PXMP2 Peroxisomal membrane protein 2 in Homo sapiens [Q9NR77]

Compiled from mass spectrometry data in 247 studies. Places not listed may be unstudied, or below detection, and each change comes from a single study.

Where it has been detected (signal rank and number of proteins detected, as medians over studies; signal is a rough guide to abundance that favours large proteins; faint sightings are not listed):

  primary hepatocytes — rank 340 of 4900 (3 studies, 180 to 880)
  hepatocytes — rank 520 of 3500 (7 studies, 320 to 850)
  liver — rank 770 of 4700 (17 studies, middle half 610 to 1400)
  liver spheroids — rank 700 of 3700 (2 studies, 600 to 820)
  hepatocyte spheroids — rank 670 of 3200 (3 studies, 630 to 850)
  differentiated neural progenitor cells — rank 1600 of 5900 (1 study)
  HepaRG cells — rank 1000 of 2300 (2 studies, 690 to 1400)
  liver microtissues — rank 790 of 1300 (1 study)
  prostate tumor orthograft (Homo sapiens with Mus musculus) — rank 1200 of 3000 (1 study)
  kidney — rank 1500 of 4200 (2 studies, 1300 to 1700)
  jejunal mucosa — rank 1900 of 6400 (1 study)
  colon goblet cells — rank 2000 of 6800 (1 study)
  22Rv1 cells — rank 1900 of 6000 (5 studies, 1100 to 3700)
  SaOS-2 cells — rank 2100 of 7000 (1 study)
  jejunal enterocytes — rank 2100 of 6200 (1 study)
  fibroblasts — rank 2500 of 7600 (1 study)
  NCI-H660 cells — rank 2800 of 9500 (1 study)
  iPSC-derived macrophages — rank 2800 of 9100 (1 study)
  OVCAR-3 cells — rank 3000 of 8700 (2 studies, 2800 to 3100)
  Caco-2 cells — rank 2300 of 5200 (3 studies, 1800 to 4500)
  SK-N-BE(2) cells — rank 2800 of 7600 (1 study)
  ReN-derived astrocytes — rank 1600 of 2300 (1 study)
  kidney cortex — rank 2600 of 6200 (1 study)
  diffuse intrinsic pontine glioma cells — rank 1700 of 2600 (1 study)
  occipital artery — rank 2200 of 4200 (1 study)
  jejunal enteroids — rank 2800 of 6700 (1 study)
  heart left ventricle — rank 2800 of 6800 (2 studies, 2500 to 3000)
  KM12SM cells — rank 2800 of 6700 (1 study)
  SW1463 cells — rank 3100 of 8600 (1 study)
  myotubes — rank 2400 of 4800 (1 study)
  HT-29 cells — rank 3300 of 9100 (3 studies, 1100 to 3700)
  MUTZ-3 cells — rank 2200 of 4200 (1 study)
  K562 cells — rank 3000 of 7500 (6 studies, 1400 to 4800)
  KM12C cells — rank 2900 of 6800 (1 study)
  Ramos cells — rank 3000 of 6800 (1 study)
  Calu-3 cells — rank 3100 of 7400 (2 studies, 3000 to 3300)
  CD4+ T cells — rank 3200 of 7700 (1 study)
  OV231 cells — rank 3100 of 7200 (1 study)
  A431 cells — rank 3300 of 7900 (3 studies, 3000 to 3600)
  KM12 cells — rank 3000 of 6700 (1 study)
  H460 cells — rank 3000 of 6500 (1 study)
  rectal cancer — rank 2300 of 4000 (1 study)
  BLM cells — rank 3200 of 7700 (1 study)
  intestinal organoid monolayers (Homo sapiens with microbial community) — rank 3000 of 6300 (1 study)
  HUVEC — rank 3500 of 8900 (2 studies, 3300 to 3700)
  aortic endothelial cells — rank 3500 of 8600 (1 study)
  Calu-3 cells (Homo sapiens with Severe acute respiratory syndrome coronavirus 2) — rank 3300 of 7500 (2 studies, 3000 to 3600)
  IMR-90 cells — rank 3300 of 7500 (1 study)
  hepatocyte-like cells — rank 2200 of 3300 (1 study)
  cardiac endothelial cells — rank 3600 of 8400 (1 study)
  liver endothelial cells — rank 3600 of 8400 (1 study)
  skin organoid epidermis — rank 3300 of 7100 (1 study)
  OECM-1 cells — rank 3200 of 6700 (1 study)
  bone marrow mesenchymal stem cells — rank 2500 of 4000 (1 study)
  MIA PaCa-2 cells — rank 3500 of 7700 (2 studies, 3200 to 3800)
  BT-474 cells — rank 3500 of 7700 (2 studies, 3400 to 3700)
  bile duct — rank 2700 of 4600 (1 study)
  cultured adipocytes — rank 3100 of 6000 (1 study)
  U2OS cells — rank 3600 of 8000 (5 studies, 3100 to 4500)
  LGG275 astrocytoma cells — rank 3000 of 5300 (1 study)
  brain endothelial cells — rank 3700 of 8500 (1 study)
  blood outgrowth endothelial cells — rank 3700 of 8300 (1 study)
  kidney tubules — rank 2900 of 5000 (1 study)
  kidney endothelial cells — rank 3800 of 8500 (1 study)
  EBC-1 cells — rank 3500 of 7100 (1 study)
  HEK293T cells — rank 3500 of 7200 (12 studies, middle half 3100 to 3900)
  T47D cells — rank 3300 of 6400 (2 studies, 2800 to 3800)
  LPS141 cells — rank 3400 of 6600 (1 study)
  Huh7 cells (Homo sapiens with MERS coronavirus) — rank 3500 of 6900 (1 study)
  HEK293 cells — rank 3600 of 7200 (14 studies, middle half 3200 to 4600)
  Huh7 cells (Homo sapiens with Severe acute respiratory syndrome coronavirus 2) — rank 3700 of 7600 (1 study)
  mobilized peripheral blood CD34+ cells — rank 3900 of 8300 (1 study)
  VCaP cells — rank 3400 of 6300 (2 studies, 2500 to 4300)
  A673 cells — rank 3400 of 6300 (1 study)
  endothelial colony forming cells — rank 4000 of 8300 (1 study)
  prostate cancer cells — rank 4300 of 9600 (1 study)
  A375 cells — rank 3900 of 8000 (2 studies, 3700 to 4100)
  MDA-MB-231 cells — rank 3700 of 7100 (4 studies, 2900 to 4400)
  HL-60 cells — rank 3300 of 5500 (2 studies, 2700 to 3900)
  THP-1 cells — rank 3500 of 6000 (5 studies, 2400 to 4100)
  liver metastasis — rank 3700 of 7000 (1 study)
  MCF-7 cells — rank 3800 of 7300 (6 studies, 2400 to 4700)
  NCI-H2030 cells — rank 4000 of 7900 (1 study)
  neural stem cells — rank 4100 of 8400 (2 studies, 3300 to 5000)
  lung endothelial cells — rank 4200 of 8500 (1 study)
  breast tumor — rank 3700 of 6700 (1 study)
  iPSC-derived dopaminergic neurons — rank 4200 of 8800 (1 study)
  LNCaP cells — rank 3700 of 6600 (3 studies, 3100 to 5800)
  PEO1 cells — rank 3600 of 6300 (1 study)
  JeKo-1 cells — rank 3400 of 5500 (1 study)
  DU145 cells — rank 3600 of 6200 (2 studies, 3600 to 3700)
  liver sinusoidal endothelial cells — rank 3800 of 6800 (1 study)
  Jurkat cells — rank 4000 of 7500 (5 studies, 3900 to 4500)
  leukemic stem/progenitor cells — rank 4100 of 7800 (1 study)
  HepG2 cells — rank 4200 of 8200 (6 studies, 3400 to 5500)
  Huh7 cells (Homo sapiens with SARS coronavirus) — rank 3800 of 6500 (1 study)
  Huh7 cells — rank 4100 of 7600 (5 studies, 3600 to 5900)
  GP2d cells — rank 3800 of 6200 (1 study)
  skull — rank 3400 of 5100 (1 study)
  hepatic stellate cells — rank 3900 of 6400 (1 study)
  proximal tubular epithelial cells — rank 3800 of 6400 (1 study)
  A549 cells — rank 4100 of 7300 (5 studies, 3200 to 5500)
  pelvis — rank 3600 of 5400 (1 study)
  MCF10A cells — rank 4100 of 7300 (4 studies, 3600 to 5300)
  pancreas — rank 3800 of 6200 (1 study)
  SK-MEL-147 cells — rank 4400 of 8000 (1 study)
  HAP1 cells — rank 4300 of 7800 (4 studies, 3300 to 4600)
  CaOV3 cells — rank 3500 of 5000 (1 study)
  SW480 cells — rank 4200 of 6900 (3 studies, 3100 to 6000)
  MDA-MB-231-LM2 cells — rank 3700 of 5600 (1 study)
  293T cells (Homo sapiens with Severe acute respiratory syndrome coronavirus 2) — rank 4400 of 7600 (1 study)
  293T cells — rank 4400 of 7600 (1 study)
  thoracic aorta — rank 4200 of 6800 (1 study)
  CD8+ CAR-T cells — rank 4100 of 6400 (1 study)
  vertebra — rank 3900 of 5700 (1 study)
  THP-1 macrophages — rank 3800 of 5600 (1 study)
  SK-BR-3 cells — rank 3800 of 5600 (1 study)
  Caco-2 cells (Homo sapiens with Severe acute respiratory syndrome coronavirus 2) — rank 4400 of 7400 (1 study)
  HCT116 cells — rank 4600 of 7700 (2 studies, 4200 to 4900)
  NCI-H1568 cells — rank 4400 of 7200 (1 study)
  BT-549 cells — rank 4300 of 7000 (1 study)
  NCI-H1975 cells — rank 4600 of 7900 (1 study)
  myocardium — rank 4000 of 6000 (1 study)
  PC-3 cells — rank 4600 of 7600 (3 studies, 3700 to 5700)
  left ventricle — rank 4300 of 6700 (2 studies, 4300 to 4400)
  MM1 cells — rank 4100 of 5900 (1 study)
  gastric cancer cell lines — rank 4600 of 7500 (1 study)
  Kasumi-1 cells — rank 4100 of 5900 (1 study)
  OCI-Ly1 cells — rank 4800 of 7900 (1 study)
  HaCaT cells — rank 5100 of 9000 (2 studies, 4400 to 5700)
  ovarian tumor — rank 5100 of 8900 (1 study)
  transplanted colon organoids — rank 4400 of 6700 (1 study)
  Merkel cell carcinoma xenograft tumor (Homo sapiens with Mus musculus) — rank 5600 of 11000 (1 study)
  A549 cells (Homo sapiens with Influenza A virus) — rank 5000 of 8600 (1 study)
  MV4-11 cells — rank 4600 of 7400 (3 studies, 3500 to 4800)
  SK-MEL-2 cells — rank 4400 of 6600 (1 study)
  SW620 cells — rank 4500 of 6800 (1 study)
  valve interstitial cells — rank 4700 of 7600 (1 study)
  iPSC-derived cardiomyocytes — rank 5100 of 8800 (2 studies, 4000 to 6200)
  LNCaP AI cells — rank 4500 of 6700 (1 study)
  HT-1080 cells — rank 5100 of 8500 (2 studies, 4800 to 5400)
  glioblastoma — rank 5000 of 8300 (2 studies, 3700 to 6400)
  placenta barrier model — rank 4700 of 7200 (1 study)
  BT-20 cells — rank 5100 of 8100 (1 study)
  induced pluripotent stem cells — rank 5000 of 7700 (2 studies, 4800 to 5200)
  kidney tubulointerstitium — rank 4700 of 6800 (1 study)
  U937 cells — rank 5000 of 7300 (1 study)
  colorectal tumor — rank 5900 of 10000 (1 study)
  SH-SY5Y cells — rank 5700 of 9400 (4 studies, 3500 to 6500)
  HMy2.C1R cells — rank 5200 of 7700 (1 study)
  SEM cells — rank 5300 of 8100 (1 study)
  OPM-2 cells — rank 5400 of 8100 (1 study)
  iPSC-derived astrocytes (Homo sapiens with JC polyomavirus) — rank 5200 of 7600 (1 study)
  MEG-01 cells — rank 5100 of 7400 (1 study)
  SU.86.86 cells — rank 5300 of 7900 (1 study)
  colon organoids — rank 5200 of 7500 (1 study)
  T-REx-293 cells — rank 5700 of 8900 (1 study)
  LP-1 cells — rank 5500 of 8100 (1 study)
  induced neurons — rank 5300 of 7600 (1 study)
  cultured cancer cells — rank 5600 of 8300 (1 study)
  JJN-3 cells — rank 5700 of 8400 (1 study)
  iPSC-derived neural cells — rank 5800 of 8300 (1 study)
  MDA-MB-468 cells — rank 6900 of 11000 (1 study)

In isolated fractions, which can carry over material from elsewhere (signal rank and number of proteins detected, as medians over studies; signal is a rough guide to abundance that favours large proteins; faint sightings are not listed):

  liver, microsomes — rank 390 of 3800 (1 study)
  liver, low-speed pellet — rank 470 of 3600 (1 study)
  PNT2 cells, membranes — rank 740 of 3000 (1 study)

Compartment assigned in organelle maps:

  peroxisome — U2OS cells, Flp-In 293 cells, liver, HEK293 cells

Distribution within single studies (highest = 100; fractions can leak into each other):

  hepatocytes 100, Kupffer cells 10, hepatic stellate cells 1, liver sinusoidal endothelial cells 1
  SK-N-AS cells 100, CAL-33 cells 76, Jurkat cells 52, HEK293T cells 44
  adipocytes 100, white adipose tissue 40, stromal vascular fraction 35
  MCF7 cells 100, A431 cells 95, BLM cells 88, LPS141 cells 75, down to SK-MEL-2 cells 40
  SNU-182 cells 100, HepG2 cells 92, HLF cells 91, Huh-6 cells 84, down to PH5CM-LTb1 cells 6
  fractions of MDA-MB-231 cells: motile vesicles 100, large extracellular vesicles 82, blebbisomes 74

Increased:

  human 22Rv1 prostate cancer cells vs human RWPE-1 benign prostate epithelial cells | 22Rv1 prostate cancer cells vs benign RWPE-1 cells, both in MEM | 4.8x (n=3)
  human A549 lung carcinoma cells | cisplatin vs dimethylformamide vehicle | 1.7x (n=5)
  human ASC/TERT1 adipose-derived mesenchymal stem cells carrying an empty vector | osteogenic induction for 14 days vs growth medium (day 0), mock control cells | quantified only in mock day 14 (n=3)
  human cerebral organoids derived from stem cells | day 25 vs day 0 of differentiation | 1.3x (n=4)
  differentiated epithelial cells of human colon organoids grown in vitro vs stem cells of human colon organoids grown in vitro | differentiated cells vs stem cells | 1.9x (n=3)
  goblet cells of human colon organoids grown in vitro vs stem cells of human colon organoids grown in vitro | goblet cells vs stem cells | 1.5x (n=3)
  human neural stem cells differentiated in culture for 14 days vs human neural stem cells in culture | 14 days of differentiation (PBS) vs undifferentiated | 1.5x (n=3)
  human HEK293T cells | CerS6-Flag transfection vs empty vector | 1.8x (n=4)
  human HEK293T cells | chronic heat stress 39 °C for 4 days vs 37 °C, wild type | 1.5x (n=3)
  human HEK293T cells | chronic heat stress 39 °C for 4 days vs 37 °C, Hsp90β knockout | 1.6x (n=3)
  human HT-1080 fibrosarcoma cells | RSL3 vs vehicle (DMSO) | 1.3x (n=3)
  human induced pluripotent stem cells differentiated into keratinocytes in culture | passage 0 vs day 17 of differentiation | 1.8x (n=5)
  human Ff-I01 iPSCs differentiated into hepatocyte-like cells in 2D culture | day 7 of differentiation vs day 0 iPSCs | 1.6x (n=3)
  human Ff-I01 iPSCs differentiated into hepatocyte-like cells in 2D culture | day 11 of differentiation vs day 0 iPSCs | 1.6x (n=3)
  human Ff-I01 iPSCs differentiated into hepatocyte-like cells in 2D culture | day 13 of differentiation vs day 0 iPSCs | 3.1x (n=3)
  human Ff-I01 iPSCs differentiated into hepatocyte-like cells in 2D culture | day 17 of differentiation vs day 0 iPSCs | 5.4x (n=2)
  human Ff-I01 iPSCs differentiated into hepatocyte-like cells in 2D culture | day 21 of differentiation vs day 0 iPSCs | 4.7x (n=3)
  human jejunal enteroids derived from adult stem cells | basal-out suspension culture vs Matrigel culture, both in differentiation medium for 6 days | 1.7x (n=4)
  human jejunal enteroids derived from adult stem cells | apical-out suspension culture vs Matrigel culture, both in differentiation medium for 6 days | 3.2x (n=4)
  fresh-frozen tumour tissue from patients with liver or bile duct cancers | hepatocellular carcinoma vs intrahepatic cholangiocarcinoma on normal liver | 17x (n=6)
  human LNCaP cells | compound T (48 h) vs DMSO | 1.8x (n=3)
  human MCF7 breast cancer cells | long-term estrogen-deprived (LTED) vs parental, both serum-starved and unstimulated | 2.5x (n=3)
  human MCF7 breast cancer cells | long-term estrogen-deprived (LTED) cells in their own estrogen-free medium vs parental cells in normal medium | 3.6x (n=3)
  human MCF7 breast cancer cells | long-term estrogen deprivation vs parental regular medium | 3.6x (n=3)
  human pancreatic ductal adenocarcinoma cells | sotorasib plus JWJ-01-306 vs sotorasib alone (5 days) | 1.7x (n=3)
  human PC3 cells | compound T (48 h) vs DMSO | 1.6x (n=3)
  human ReNcell neural stem cells differentiated into neurons | day 8 vs day 0 of neuronal induction, 2D culture | 2x (n=2)
  human ReNcell neural stem cells differentiated into neurons | day 18 vs day 0 of neuronal induction, 2D culture | 1.5x (n=2)
  human ReNcell neural stem cells differentiated into neurons | day 3 vs day 0 of neuronal induction, 3D culture | 1.8x (n=2)
  human ReNcell neural stem cells differentiated into neurons | day 8 vs day 0 of neuronal induction, 3D culture | 1.8x (n=2)
  human ReNcell neural stem cells differentiated into neurons | day 18 vs day 0 of neuronal induction, 3D culture | 1.5x (n=2)
  human SEM B-cell acute lymphoblastic leukemia cells carrying an auxin-inducible degron on CTCF | CTCF degradation by IAA (48 h) vs untreated | 1.4x (n=3)
  in vitro differentiated human SGBS adipocytes | 10 µM TCBPS vs DMSO (8 days) | 1.5x (n=4)
  human SW1222 colorectal cancer cells | hypoxia vs normoxia, both at pH 7.4 | 1.7x (n=3)
  human THP-1 cells | Semliki Forest virus infection vs mock | 1.9x (n=4)
  PMA-differentiated human THP-1 macrophages | MVA infection (12 h) vs mock-infected (12 h) | 1.5x (n=2)
  PMA-differentiated human THP-1 macrophages | MVA infection with cytosine arabinoside (12 h) vs mock-infected (12 h) | 1.3x (n=2)

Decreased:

  human EW-1 Ewing sarcoma cells with doxycycline-inducible EWSR1-FLI1 shRNA | doxycycline-induced EWSR1-FLI1 knockdown vs untreated | 1.6x (n=3)
  hepatic progenitor cells (day 9 of differentiation) derived from human embryonic stem cells | HNF4A SUMO consensus motif mutant (K365R, D367A) vs wild type, at day 9 | 2.2x (n=4)
  immature hepatocytes (day 16 of differentiation) derived from human embryonic stem cells | HNF4A DNA-binding domain deletion vs wild type, at day 16 | quantified only in Day 16 WT (n=4)
  human K029A melanoma cells | chronic BRAF-inhibitor resistant vs parental, both DMSO-treated | 1.6x (n=3)
  human K562 leukemia cells | CDS2 knockout vs control sgRNA | 2.5x (n=4)
  liver tissue from patients with hepatocellular carcinoma | hepatocellular carcinoma tumor vs adjacent non-tumor tissue | 2.2x (n=124)
  liver tissue of hepatocellular carcinoma patients | hepatocellular carcinoma tumor vs matched adjacent non-tumor tissue | 2.4x (n=8)
  formalin-fixed paraffin-embedded liver tissue from patients with hepatocellular carcinoma | lymphocyte-rich hepatocellular carcinoma vs adjacent normal tissue | 2.3x (n=13)
  RIPA-soluble protein fraction of human liver tissue | severe alcohol-related hepatitis vs healthy liver | 1.9x (n=11)
  RIPA-soluble protein fraction of human liver tissue | severe alcohol-related hepatitis vs alcohol-related cirrhosis | 1.8x (n=12)
  human MHH-ES-1 Ewing sarcoma cells with doxycycline-inducible EWSR1-FLI1 shRNA | doxycycline-induced EWSR1-FLI1 knockdown vs untreated | 2.1x (n=3)
  primary human myotubes differentiated in culture from skeletal muscle myoblasts in serum-free medium | IGF1 supplementation vs none, day 5 of differentiation | 1.5x (n=4)
  primary human myotubes differentiated in culture from skeletal muscle myoblasts in serum-free medium | day 10 vs day 1 of differentiation, with IGF1 | 1.7x (n=4)
  human PC3 prostate cancer cells vs human RWPE-1 benign prostate epithelial cells | PC3 prostate cancer cells vs benign RWPE-1 cells, both in MEM | 1.6x (n=3)
  membrane protein fraction (Triton X-114 detergent phase) of human SHEP21N neuroblastoma cells | 50 nM IMP1088 for 18 h vs DMSO | 1.6x (n=3)
  human SKOV3-IP1 ovarian cancer cells | 500 nM decitabine vs untreated | quantified only in control (n=3)

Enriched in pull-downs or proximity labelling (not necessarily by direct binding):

  tagged-bait pull-downs from human Flp-In T-REx 293 cells | ADAR1 p110 EAA mutant bait vs GFP control bait, no interferon | 3.3x (n=3)
  tagged-bait pull-downs from human Flp-In T-REx 293 cells | ADAR1 p150 EAA mutant bait vs GFP control bait, no interferon | 2.6x (n=3)
  XO44 kinase-probe pull-downs from human HEK293T cells | XO44 probe vs no probe | quantified only in probe only (n=2)
  XO44 probe pull-downs from human MV4-11 cells | 1 µM XO44 probe vs no probe (DMSO only) | quantified only in Probe only (n=2)

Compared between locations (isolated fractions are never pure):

  Homo sapiens A549 cells | late vs early endosomes, infected without amphotericin B | 1.8x lower (n=3)
  Homo sapiens | primary adipocytes vs stromal vascular fraction | 2.5x higher (n=7)
  Homo sapiens CD4+ T cells | membrane/organelle fraction vs cytosol, resting cells | 1.6x higher (n=3)
  Homo sapiens | hepatic stellate cells vs hepatocytes | 100x lower (n=3)
  sorted cells of the IDH1-mutant astrocytoma-derived line LGG275 after growth factor withdrawal | CD44-negative GLAST-negative oligodendrocyte-like cells vs CD44-positive GLAST-positive astrocyte-like cells | 2.5x lower (n=3)
  Homo sapiens | liver sinusoidal endothelial cells vs hepatocytes | 140x lower (n=3)
  extracellular vesicles from human MDA-MB-231 breast cancer cells | MoVes vs small EVs | quantified only in MoVes (n=3)
  Homo sapiens | PC3 vs 22RV1 cells, both vehicle controls in full medium | quantified only in 22RV1 control (n=2)